Daphnia magna EOG090X03S1 (Protein-serine/threonine phosphatase) [A0A4Y7MGA2]

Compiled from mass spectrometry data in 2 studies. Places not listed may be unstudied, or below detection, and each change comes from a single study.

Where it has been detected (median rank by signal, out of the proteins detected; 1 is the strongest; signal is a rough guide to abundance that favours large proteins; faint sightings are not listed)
- gut: #1600 of 5000 (1 study)
- whole body: #1600 of 4400 (1 study)
- whole organism: #1300 of 2300 (1 study)